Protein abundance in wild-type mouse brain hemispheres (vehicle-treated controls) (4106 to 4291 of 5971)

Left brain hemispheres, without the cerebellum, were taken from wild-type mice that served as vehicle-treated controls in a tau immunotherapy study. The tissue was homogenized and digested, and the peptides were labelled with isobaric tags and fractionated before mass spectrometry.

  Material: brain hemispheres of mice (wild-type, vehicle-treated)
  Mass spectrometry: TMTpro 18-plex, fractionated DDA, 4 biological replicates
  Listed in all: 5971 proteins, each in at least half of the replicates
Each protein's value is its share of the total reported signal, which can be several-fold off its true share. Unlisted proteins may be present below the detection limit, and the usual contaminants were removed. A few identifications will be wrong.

{"rank": 4106, "gene name": "Lamp1", "protein id": "P11438", "name": "Lysosome-associated membrane glycoprotein 1", "share (ppm)": 19}
{"rank": 4107, "gene name": "Ctr9", "protein id": "Q62018", "name": "RNA polymerase-associated protein CTR9 homolog", "share (ppm)": 19}
{"rank": 4108, "gene name": "Mical1", "protein id": "Q8VDP3", "name": "[F-actin]-monooxygenase MICAL1", "share (ppm)": 19}
{"rank": 4109, "gene name": "Slc4a8", "protein id": "Q8JZR6", "name": "Electroneutral sodium bicarbonate exchanger 1", "share (ppm)": 19}
{"rank": 4110, "gene name": "Hook1", "protein id": "Q8BIL5", "name": "Protein Hook homolog 1", "share (ppm)": 19}
{"rank": 4111, "gene name": "Spag1", "protein id": "Q80ZX8", "name": "Sperm-associated antigen 1", "share (ppm)": 19}
{"rank": 4112, "gene name": "Ubash3b", "protein id": "Q8BGG7", "name": "Ubiquitin-associated and SH3 domain-containing protein B", "share (ppm)": 19}
{"rank": 4113, "gene name": "Rbbp5", "protein id": "Q8BX09", "name": "Retinoblastoma-binding protein 5", "share (ppm)": 19}
{"rank": 4114, "gene name": "Maged1", "protein id": "Q9QYH6", "name": "Melanoma-associated antigen D1", "share (ppm)": 19}
{"rank": 4115, "gene name": "Lzts1", "protein id": "P60853", "name": "Leucine zipper putative tumor suppressor 1", "share (ppm)": 19}
{"rank": 4116, "gene name": "Flnc", "protein id": "Q8VHX6", "name": "Filamin-C", "share (ppm)": 19}
{"rank": 4117, "gene name": "Pigs", "protein id": "Q6PD26", "name": "GPI-anchor transamidase component PIGS", "share (ppm)": 19}
{"rank": 4118, "gene name": "Mtmr12", "protein id": "Q80TA6", "name": "Myotubularin-related protein 12", "share (ppm)": 19}
{"rank": 4119, "gene name": "Grm4", "protein id": "Q68EF4", "name": "Metabotropic glutamate receptor 4", "share (ppm)": 19}
{"rank": 4120, "gene name": "Golph3", "protein id": "Q9CRA5", "name": "Golgi phosphoprotein 3", "share (ppm)": 19}
{"rank": 4121, "gene name": "Stum", "protein id": "Q0VBF8", "name": "Protein stum homolog", "share (ppm)": 19}
{"rank": 4122, "gene name": "Plcd4", "protein id": "Q8K3R3", "name": "1-phosphatidylinositol 4,5-bisphosphate phosphodiesterase delta-4", "share (ppm)": 19}
{"rank": 4123, "gene name": "Srsf11", "protein id": "Q3UIX4", "name": "Serine and arginine-rich splicing factor 11", "share (ppm)": 19}
{"rank": 4124, "gene name": "Foxred1", "protein id": "Q3TQB2", "name": "FAD-dependent oxidoreductase domain-containing protein 1", "share (ppm)": 19}
{"rank": 4125, "gene name": "Ubtd1", "protein id": "Q91WB7", "name": "Ubiquitin domain-containing protein 1", "share (ppm)": 19}
{"rank": 4126, "gene name": "Klhl22", "protein id": "Q99JN2", "name": "Kelch-like protein 22", "share (ppm)": 19}
{"rank": 4127, "gene name": "Kcnj6", "protein id": "P48542", "name": "G protein-activated inward rectifier potassium channel 2", "share (ppm)": 19}
{"rank": 4128, "gene name": "Fgfr1op2", "protein id": "Q9CRA9", "name": "FGFR1 oncogene partner 2 homolog", "share (ppm)": 19}
{"rank": 4129, "gene name": "Enpep", "protein id": "P16406", "name": "Glutamyl aminopeptidase", "share (ppm)": 19}
{"rank": 4130, "gene name": "Mars2", "protein id": "Q499X9", "name": "Methionine--tRNA ligase, mitochondrial", "share (ppm)": 19}
{"rank": 4131, "gene name": "Cntnap5a", "protein id": "Q0V8T9", "name": "Contactin-associated protein like 5-1", "share (ppm)": 19}
{"rank": 4132, "gene name": "Q3TQI7", "protein id": "Q3TQI7", "name": "Splicing factor C9orf78 homolog", "share (ppm)": 19}
{"rank": 4133, "gene name": "Nudt2", "protein id": "P56380", "name": "Bis(5'-nucleosyl)-tetraphosphatase [asymmetrical]", "share (ppm)": 19}
{"rank": 4134, "gene name": "Sypl1", "protein id": "O09117", "name": "Synaptophysin-like protein 1", "share (ppm)": 19}
{"rank": 4135, "gene name": "Stx17", "protein id": "Q9D0I4", "name": "Syntaxin-17", "share (ppm)": 19}
{"rank": 4136, "gene name": "Heatr5b", "protein id": "Q8C547", "name": "HEAT repeat-containing protein 5B", "share (ppm)": 19}
{"rank": 4137, "gene name": "Spin1", "protein id": "Q61142", "name": "Spindlin-1", "share (ppm)": 19}
{"rank": 4138, "gene name": "Cpsf2", "protein id": "O35218", "name": "Cleavage and polyadenylation specificity factor subunit 2", "share (ppm)": 19}
{"rank": 4139, "gene name": "Abcb10", "protein id": "Q9JI39", "name": "ATP-binding cassette sub-family B member 10, mitochondrial", "share (ppm)": 19}
{"rank": 4140, "gene name": "Cmip", "protein id": "Q9D486", "name": "C-Maf-inducing protein", "share (ppm)": 19}
{"rank": 4141, "gene name": "Sdf2l1", "protein id": "Q9ESP1", "name": "Stromal cell-derived factor 2-like protein 1", "share (ppm)": 19}
{"rank": 4142, "gene name": "Atpaf2", "protein id": "Q91YY4", "name": "ATP synthase mitochondrial F1 complex assembly factor 2", "share (ppm)": 19}
{"rank": 4143, "gene name": "Eif2b4", "protein id": "Q61749", "name": "Translation initiation factor eIF2B subunit delta", "share (ppm)": 19}
{"rank": 4144, "gene name": "Kcna6", "protein id": "Q61923", "name": "Potassium voltage-gated channel subfamily A member 6", "share (ppm)": 19}
{"rank": 4145, "gene name": "Psmd10", "protein id": "Q9Z2X2", "name": "26S proteasome non-ATPase regulatory subunit 10", "share (ppm)": 19}
{"rank": 4146, "gene name": "Map3k4", "protein id": "O08648", "name": "Mitogen-activated protein kinase kinase kinase 4", "share (ppm)": 19}
{"rank": 4147, "gene name": "Gba1", "protein id": "P17439", "name": "Lysosomal acid glucosylceramidase", "share (ppm)": 19}
{"rank": 4148, "gene name": "Nxf1", "protein id": "Q99JX7", "name": "Nuclear RNA export factor 1", "share (ppm)": 19}
{"rank": 4149, "gene name": "Ptprt", "protein id": "Q99M80", "name": "Receptor-type tyrosine-protein phosphatase T", "share (ppm)": 19}
{"rank": 4150, "gene name": "Xxylt1", "protein id": "Q3U4G3", "name": "Xyloside xylosyltransferase 1", "share (ppm)": 19}
{"rank": 4151, "gene name": "Tspan7", "protein id": "Q62283", "name": "Tetraspanin-7", "share (ppm)": 19}
{"rank": 4152, "gene name": "Osbpl9", "protein id": "A2A8Z1", "name": "Oxysterol-binding protein-related protein 9", "share (ppm)": 19}
{"rank": 4153, "gene name": "Mindy2", "protein id": "Q6PDI6", "name": "Ubiquitin carboxyl-terminal hydrolase MINDY-2", "share (ppm)": 19}
{"rank": 4154, "gene name": "Ttyh2", "protein id": "Q3TH73", "name": "Protein tweety homolog 2", "share (ppm)": 19}
{"rank": 4155, "gene name": "Rsl1d1", "protein id": "Q8BVY0", "name": "Ribosomal L1 domain-containing protein 1", "share (ppm)": 19}
{"rank": 4156, "gene name": "Zw10", "protein id": "O54692", "name": "Centromere/kinetochore protein zw10 homolog", "share (ppm)": 19}
{"rank": 4157, "gene name": "Slc25a35", "protein id": "Q5SWT3", "name": "Solute carrier family 25 member 35", "share (ppm)": 19}
{"rank": 4158, "gene name": "Cd99", "protein id": "Q8VCN6", "name": "CD99 antigen", "share (ppm)": 18}
{"rank": 4159, "gene name": "Tubb6", "protein id": "Q922F4", "name": "Tubulin beta-6 chain", "share (ppm)": 18}
{"rank": 4160, "gene name": "Ighg1", "protein id": "P01868", "name": "Ig gamma-1 chain C region secreted form", "share (ppm)": 18}
{"rank": 4161, "gene name": "Cdkn1b", "protein id": "P46414", "name": "Cyclin-dependent kinase inhibitor 1B", "share (ppm)": 18}
{"rank": 4162, "gene name": "Eef1akmt2", "protein id": "Q9D853", "name": "EEF1A lysine methyltransferase 2", "share (ppm)": 18}
{"rank": 4163, "gene name": "Sec62", "protein id": "Q8BU14", "name": "Translocation protein SEC62", "share (ppm)": 18}
{"rank": 4164, "gene name": "Alg11", "protein id": "Q3TZM9", "name": "GDP-Man:Man(3)GlcNAc(2)-PP-Dol alpha-1,2-mannosyltransferase", "share (ppm)": 18}
{"rank": 4165, "gene name": "Erlin1", "protein id": "Q91X78", "name": "Erlin-1", "share (ppm)": 18}
{"rank": 4166, "gene name": "Dnajb12", "protein id": "Q9QYI4", "name": "DnaJ homolog subfamily B member 12", "share (ppm)": 18}
{"rank": 4167, "gene name": "Gcsh", "protein id": "Q91WK5", "name": "Glycine cleavage system H protein, mitochondrial", "share (ppm)": 18}
{"rank": 4168, "gene name": "Opalin", "protein id": "Q7M750", "name": "Opalin", "share (ppm)": 18}
{"rank": 4169, "gene name": "Clcn7", "protein id": "O70496", "name": "H(+)/Cl(-) exchange transporter 7", "share (ppm)": 18}
{"rank": 4170, "gene name": "Hspa13", "protein id": "Q8BM72", "name": "Heat shock 70 kDa protein 13", "share (ppm)": 18}
{"rank": 4171, "gene name": "Bop1", "protein id": "P97452", "name": "Ribosome biogenesis protein BOP1", "share (ppm)": 18}
{"rank": 4172, "gene name": "Naaa", "protein id": "Q9D7V9", "name": "N-acylethanolamine-hydrolyzing acid amidase", "share (ppm)": 18}
{"rank": 4173, "gene name": "Galnt2", "protein id": "Q6PB93", "name": "Polypeptide N-acetylgalactosaminyltransferase 2", "share (ppm)": 18}
{"rank": 4174, "gene name": "Npc2", "protein id": "Q9Z0J0", "name": "NPC intracellular cholesterol transporter 2", "share (ppm)": 18}
{"rank": 4175, "gene name": "Bmerb1", "protein id": "Q8R1Y2", "name": "bMERB domain-containing protein 1", "share (ppm)": 18}
{"rank": 4176, "gene name": "Tmem63b", "protein id": "Q3TWI9", "name": "Mechanosensitive cation channel TMEM63B", "share (ppm)": 18}
{"rank": 4177, "gene name": "Vstm2a", "protein id": "Q8R0A6", "name": "V-set and transmembrane domain-containing protein 2A", "share (ppm)": 18}
{"rank": 4178, "gene name": "Cuedc2", "protein id": "Q9CXX9", "name": "CUE domain-containing protein 2", "share (ppm)": 18}
{"rank": 4179, "gene name": "Pkig", "protein id": "O70139", "name": "cAMP-dependent protein kinase inhibitor gamma", "share (ppm)": 18}
{"rank": 4180, "gene name": "Rhof", "protein id": "Q8BYP3", "name": "Rho-related GTP-binding protein RhoF", "share (ppm)": 18}
{"rank": 4181, "gene name": "Rras", "protein id": "P10833", "name": "Ras-related protein R-Ras", "share (ppm)": 18}
{"rank": 4182, "gene name": "Zmynd8", "protein id": "A2A485", "name": "Zinc finger, MYND-type containing 8", "share (ppm)": 18}
{"rank": 4183, "gene name": "Fkbp1a", "protein id": "P26883", "name": "Peptidyl-prolyl cis-trans isomerase FKBP1A", "share (ppm)": 18}
{"rank": 4184, "gene name": "Epg5", "protein id": "Q80TA9", "name": "Ectopic P granules protein 5 homolog", "share (ppm)": 18}
{"rank": 4185, "gene name": "Hcls1", "protein id": "P49710", "name": "Hematopoietic lineage cell-specific protein", "share (ppm)": 18}
{"rank": 4186, "gene name": "Nectin3", "protein id": "Q9JLB9", "name": "Nectin-3", "share (ppm)": 18}
{"rank": 4187, "gene name": "Nudt12", "protein id": "Q9DCN1", "name": "NAD-capped RNA hydrolase NUDT12", "share (ppm)": 18}
{"rank": 4188, "gene name": "Edc3", "protein id": "Q8K2D3", "name": "Enhancer of mRNA-decapping protein 3", "share (ppm)": 18}
{"rank": 4189, "gene name": "Clec2l", "protein id": "P0C7M9", "name": "C-type lectin domain family 2 member L", "share (ppm)": 18}
{"rank": 4190, "gene name": "Astn2", "protein id": "Q80Z10", "name": "Astrotactin-2", "share (ppm)": 18}
{"rank": 4191, "gene name": "Tspan15", "protein id": "F7BWT7", "name": "Tetraspanin-15", "share (ppm)": 18}
{"rank": 4192, "gene name": "Stambp", "protein id": "Q9CQ26", "name": "STAM-binding protein", "share (ppm)": 18}
{"rank": 4193, "gene name": "Pla2g15", "protein id": "Q8VEB4", "name": "Lysosomal phospholipase A and acyltransferase", "share (ppm)": 18}
{"rank": 4194, "gene name": "Egfr", "protein id": "Q01279", "name": "Epidermal growth factor receptor", "share (ppm)": 18}
{"rank": 4195, "gene name": "R3hcc1", "protein id": "Q8BSI6", "name": "R3H and coiled-coil domain-containing protein 1", "share (ppm)": 18}
{"rank": 4196, "gene name": "Mcat", "protein id": "Q8R3F5", "name": "Malonyl-CoA-acyl carrier protein transacylase, mitochondrial", "share (ppm)": 18}
{"rank": 4197, "gene name": "Slc25a17", "protein id": "O70579", "name": "Peroxisomal membrane protein PMP34", "share (ppm)": 18}
{"rank": 4198, "gene name": "Sec14l1", "protein id": "A8Y5H7", "name": "SEC14-like protein 1", "share (ppm)": 18}
{"rank": 4199, "gene name": "Chmp2a", "protein id": "Q9DB34", "name": "Charged multivesicular body protein 2a", "share (ppm)": 18}
{"rank": 4200, "gene name": "Nemf", "protein id": "Q8CCP0", "name": "Ribosome quality control complex subunit NEMF", "share (ppm)": 18}
{"rank": 4201, "gene name": "Mrpl16", "protein id": "Q99N93", "name": "Large ribosomal subunit protein uL16m", "share (ppm)": 18}
{"rank": 4202, "gene name": "Tmem109", "protein id": "Q3UBX0", "name": "Voltage-gated monoatomic cation channel TMEM109", "share (ppm)": 18}
{"rank": 4203, "gene name": "Ccdc43", "protein id": "Q9CR29", "name": "Coiled-coil domain-containing protein 43", "share (ppm)": 18}
{"rank": 4204, "gene name": "Ppih", "protein id": "Q9D868", "name": "Peptidyl-prolyl cis-trans isomerase H", "share (ppm)": 18}
{"rank": 4205, "gene name": "Ulk2", "protein id": "Q9QY01", "name": "Serine/threonine-protein kinase ULK2", "share (ppm)": 18}
{"rank": 4206, "gene name": "Fam184a", "protein id": "E9PW83", "name": "Family with sequence similarity 184, member A", "share (ppm)": 18}
{"rank": 4207, "gene name": "Vti1b", "protein id": "O88384", "name": "Vesicle transport through interaction with t-SNAREs homolog 1B", "share (ppm)": 18}
{"rank": 4208, "gene name": "P4ha1", "protein id": "Q60715", "name": "Prolyl 4-hydroxylase subunit alpha-1", "share (ppm)": 18}
{"rank": 4209, "gene name": "Sec24a", "protein id": "Q3U2P1", "name": "Protein transport protein Sec24A", "share (ppm)": 18}
{"rank": 4210, "gene name": "Rint1", "protein id": "Q8BZ36", "name": "RAD50-interacting protein 1", "share (ppm)": 18}
{"rank": 4211, "gene name": "Tmed2", "protein id": "Q9R0Q3", "name": "Transmembrane emp24 domain-containing protein 2", "share (ppm)": 17}
{"rank": 4212, "gene name": "Ubl7", "protein id": "Q91W67", "name": "Ubiquitin-like protein 7", "share (ppm)": 17}
{"rank": 4213, "gene name": "Aars2", "protein id": "Q14CH7", "name": "Alanine--tRNA ligase, mitochondrial", "share (ppm)": 17}
{"rank": 4214, "gene name": "Ift74", "protein id": "Q8BKE9", "name": "Intraflagellar transport protein 74 homolog", "share (ppm)": 17}
{"rank": 4215, "gene name": "Tnfaip8l3", "protein id": "Q3TBL6", "name": "Tumor necrosis factor alpha-induced protein 8-like protein 3", "share (ppm)": 17}
{"rank": 4216, "gene name": "Rab2b", "protein id": "P59279", "name": "Ras-related protein Rab-2B", "share (ppm)": 17}
{"rank": 4217, "gene name": "Zdhhc5", "protein id": "Q8VDZ4", "name": "Palmitoyltransferase ZDHHC5", "share (ppm)": 17}
{"rank": 4218, "gene name": "Tmsb15b1", "protein id": "A2AF33", "name": "Thymosin beta", "share (ppm)": 17}
{"rank": 4219, "gene name": "Larp7", "protein id": "Q05CL8", "name": "La-related protein 7", "share (ppm)": 17}
{"rank": 4220, "gene name": "Brcc3", "protein id": "P46737", "name": "Lys-63-specific deubiquitinase BRCC36", "share (ppm)": 17}
{"rank": 4221, "gene name": "Flywch1", "protein id": "Q8CI03", "name": "FLYWCH-type zinc finger-containing protein 1", "share (ppm)": 17}
{"rank": 4222, "gene name": "Ctsz", "protein id": "Q9WUU7", "name": "Cathepsin Z", "share (ppm)": 17}
{"rank": 4223, "gene name": "Ccm2", "protein id": "Q8K2Y9", "name": "Cerebral cavernous malformations protein 2 homolog", "share (ppm)": 17}
{"rank": 4224, "gene name": "Neto1", "protein id": "Q8R4I7", "name": "Neuropilin and tolloid-like protein 1", "share (ppm)": 17}
{"rank": 4225, "gene name": "Rprd1b", "protein id": "Q9CSU0", "name": "Regulation of nuclear pre-mRNA domain-containing protein 1B", "share (ppm)": 17}
{"rank": 4226, "gene name": "Acot2", "protein id": "Q9QYR9", "name": "Acyl-coenzyme A thioesterase 2, mitochondrial", "share (ppm)": 17}
{"rank": 4227, "gene name": "Txndc9", "protein id": "Q9CQ79", "name": "Thioredoxin domain-containing protein 9", "share (ppm)": 17}
{"rank": 4228, "gene name": "Ier3ip1", "protein id": "Q9CR20", "name": "Immediate early response 3-interacting protein 1", "share (ppm)": 17}
{"rank": 4229, "gene name": "Nasp", "protein id": "Q99MD9", "name": "Nuclear autoantigenic sperm protein", "share (ppm)": 17}
{"rank": 4230, "gene name": "Stau1", "protein id": "Q9Z108", "name": "Double-stranded RNA-binding protein Staufen homolog 1", "share (ppm)": 17}
{"rank": 4231, "gene name": "Fbxo21", "protein id": "Q8VDH1", "name": "F-box only protein 21", "share (ppm)": 17}
{"rank": 4232, "gene name": "Lysmd2", "protein id": "Q9D7V2", "name": "LysM and putative peptidoglycan-binding domain-containing protein 2", "share (ppm)": 17}
{"rank": 4233, "gene name": "Sbf2", "protein id": "E9PXF8", "name": "Myotubularin-related protein 13", "share (ppm)": 17}
{"rank": 4234, "gene name": "Aagab", "protein id": "Q8R2R3", "name": "Alpha- and gamma-adaptin-binding protein p34", "share (ppm)": 17}
{"rank": 4235, "gene name": "Ube2r2", "protein id": "Q6ZWZ2", "name": "Ubiquitin-conjugating enzyme E2 R2", "share (ppm)": 17}
{"rank": 4236, "gene name": "Des", "protein id": "P31001", "name": "Desmin", "share (ppm)": 17}
{"rank": 4237, "gene name": "Degs1", "protein id": "O09005", "name": "Sphingolipid delta(4)-desaturase DES1", "share (ppm)": 17}
{"rank": 4238, "gene name": "Gnai3", "protein id": "Q9DC51", "name": "Guanine nucleotide-binding protein G(i) subunit alpha-3", "share (ppm)": 17}
{"rank": 4239, "gene name": "Chn1", "protein id": "Q91V57", "name": "N-chimaerin", "share (ppm)": 17}
{"rank": 4240, "gene name": "Myorg", "protein id": "Q69ZQ1", "name": "Myogenesis-regulating glycosidase", "share (ppm)": 17}
{"rank": 4241, "gene name": "Chmp3", "protein id": "Q9CQ10", "name": "Charged multivesicular body protein 3", "share (ppm)": 17}
{"rank": 4242, "gene name": "Tcaf1", "protein id": "Q8BNE1", "name": "TRPM8 channel-associated factor 1", "share (ppm)": 17}
{"rank": 4243, "gene name": "Rasgrp2", "protein id": "Q9QUG9", "name": "RAS guanyl-releasing protein 2", "share (ppm)": 17}
{"rank": 4244, "gene name": "Xkr4", "protein id": "Q5GH67", "name": "XK-related protein 4", "share (ppm)": 17}
{"rank": 4245, "gene name": "Mycbp", "protein id": "Q9EQS3", "name": "c-Myc-binding protein", "share (ppm)": 17}
{"rank": 4246, "gene name": "Fam185a", "protein id": "Q7TPD2", "name": "Protein FAM185A", "share (ppm)": 17}
{"rank": 4247, "gene name": "Atp8a2", "protein id": "P98200", "name": "Phospholipid-transporting ATPase IB", "share (ppm)": 17}
{"rank": 4248, "gene name": "Enpp2", "protein id": "Q9R1E6", "name": "Autotaxin", "share (ppm)": 17}
{"rank": 4249, "gene name": "Bckdk", "protein id": "O55028", "name": "Branched-chain alpha-ketoacid dehydrogenase kinase", "share (ppm)": 17}
{"rank": 4250, "gene name": "Plppr1", "protein id": "Q8BFZ2", "name": "Phospholipid phosphatase-related protein type 1", "share (ppm)": 17}
{"rank": 4251, "gene name": "Brme1", "protein id": "Q6DIA7", "name": "Break repair meiotic recombinase recruitment factor 1", "share (ppm)": 17}
{"rank": 4252, "gene name": "Ubr5", "protein id": "Q80TP3", "name": "E3 ubiquitin-protein ligase UBR5", "share (ppm)": 17}
{"rank": 4253, "gene name": "Nbdy", "protein id": "A0A0N4SUI7", "name": "Negative regulator of P-body association", "share (ppm)": 17}
{"rank": 4254, "gene name": "Plekha1", "protein id": "Q8BUL6", "name": "Pleckstrin homology domain-containing family A member 1", "share (ppm)": 17}
{"rank": 4255, "gene name": "Cplx3", "protein id": "Q8R1B5", "name": "Complexin-3", "share (ppm)": 17}
{"rank": 4256, "gene name": "Ripor1", "protein id": "Q68FE6", "name": "Rho family-interacting cell polarization regulator 1", "share (ppm)": 17}
{"rank": 4257, "gene name": "Polr2c", "protein id": "P97760", "name": "DNA-directed RNA polymerase II subunit RPB3", "share (ppm)": 17}
{"rank": 4258, "gene name": "Ssbp1", "protein id": "Q9CYR0", "name": "Single-stranded DNA-binding protein, mitochondrial", "share (ppm)": 17}
{"rank": 4259, "gene name": "Cdc23", "protein id": "Q8BGZ4", "name": "Cell division cycle protein 23 homolog", "share (ppm)": 17}
{"rank": 4260, "gene name": "Rapgefl1", "protein id": "Q68EF8", "name": "Rap guanine nucleotide exchange factor-like 1", "share (ppm)": 17}
{"rank": 4261, "gene name": "Kifc2", "protein id": "O08672", "name": "Kinesin-like protein KIFC2", "share (ppm)": 17}
{"rank": 4262, "gene name": "Cnot10", "protein id": "Q8BH15", "name": "CCR4-NOT transcription complex subunit 10", "share (ppm)": 17}
{"rank": 4263, "gene name": "Ica1l", "protein id": "Q3TY65", "name": "Islet cell autoantigen 1-like protein", "share (ppm)": 17}
{"rank": 4264, "gene name": "Bltp2", "protein id": "Q5SYL3", "name": "Bridge-like lipid transfer protein family member 2", "share (ppm)": 17}
{"rank": 4265, "gene name": "Gls2", "protein id": "Q571F8", "name": "Glutaminase liver isoform, mitochondrial", "share (ppm)": 17}
{"rank": 4266, "gene name": "Rgs9", "protein id": "O54828", "name": "Regulator of G-protein signaling 9", "share (ppm)": 17}
{"rank": 4267, "gene name": "Tapt1", "protein id": "Q4VBD2", "name": "Transmembrane anterior posterior transformation protein 1", "share (ppm)": 17}
{"rank": 4268, "gene name": "Epb41l4b", "protein id": "Q9JMC8", "name": "Band 4.1-like protein 4B", "share (ppm)": 17}
{"rank": 4269, "gene name": "Fryl", "protein id": "F8VQ05", "name": "FRY like transcription coactivator", "share (ppm)": 17}
{"rank": 4270, "gene name": "Abca2", "protein id": "P41234", "name": "ATP-binding cassette sub-family A member 2", "share (ppm)": 17}
{"rank": 4271, "gene name": "Snrpe", "protein id": "P62305", "name": "Small nuclear ribonucleoprotein E", "share (ppm)": 17}
{"rank": 4272, "gene name": "Kcnab1", "protein id": "P63143", "name": "Voltage-gated potassium channel subunit beta-1", "share (ppm)": 17}
{"rank": 4273, "gene name": "Lhpp", "protein id": "Q9D7I5", "name": "Phospholysine phosphohistidine inorganic pyrophosphate phosphatase", "share (ppm)": 17}
{"rank": 4274, "gene name": "Eml6", "protein id": "Q5SQM0", "name": "Echinoderm microtubule-associated protein-like 6", "share (ppm)": 17}
{"rank": 4275, "gene name": "Map3k7", "protein id": "Q62073", "name": "Mitogen-activated protein kinase kinase kinase 7", "share (ppm)": 17}
{"rank": 4276, "gene name": "Plgrkt", "protein id": "Q9D3P8", "name": "Plasminogen receptor (KT)", "share (ppm)": 17}
{"rank": 4277, "gene name": "Tmem94", "protein id": "Q7TSH8", "name": "Transmembrane protein 94", "share (ppm)": 17}
{"rank": 4278, "gene name": "Neto2", "protein id": "Q8BNJ6", "name": "Neuropilin and tolloid-like protein 2", "share (ppm)": 17}
{"rank": 4279, "gene name": "Tbc1d5", "protein id": "Q80XQ2", "name": "TBC1 domain family member 5", "share (ppm)": 16}
{"rank": 4280, "gene name": "Itgam", "protein id": "P05555", "name": "Integrin alpha-M", "share (ppm)": 16}
{"rank": 4281, "gene name": "Tmem201", "protein id": "A2A8U2", "name": "Transmembrane protein 201", "share (ppm)": 16}
{"rank": 4282, "gene name": "Scpep1", "protein id": "Q920A5", "name": "Retinoid-inducible serine carboxypeptidase", "share (ppm)": 16}
{"rank": 4283, "gene name": "Tstd3", "protein id": "Q9D0B5", "name": "Thiosulfate sulfurtransferase/rhodanese-like domain-containing protein 3", "share (ppm)": 16}
{"rank": 4284, "gene name": "Wasf2", "protein id": "Q8BH43", "name": "Actin-binding protein WASF2", "share (ppm)": 16}
{"rank": 4285, "gene name": "Penk", "protein id": "P22005", "name": "Proenkephalin-A", "share (ppm)": 16}
{"rank": 4286, "gene name": "Hmbs", "protein id": "P22907", "name": "Porphobilinogen deaminase", "share (ppm)": 16}
{"rank": 4287, "gene name": "Fat3", "protein id": "Q8BNA6", "name": "Protocadherin Fat 3", "share (ppm)": 16}
{"rank": 4288, "gene name": "Ppfia1", "protein id": "B2RXW8", "name": "Ppfia1 protein", "share (ppm)": 16}
{"rank": 4289, "gene name": "Nup153", "protein id": "E9Q3G8", "name": "Nuclear pore complex protein Nup153", "share (ppm)": 16}
{"rank": 4290, "gene name": "Zc3h14", "protein id": "Q8BJ05", "name": "Zinc finger CCCH domain-containing protein 14", "share (ppm)": 16}
{"rank": 4291, "gene name": "F13a1", "protein id": "Q8BH61", "name": "Coagulation factor XIII A chain", "share (ppm)": 16}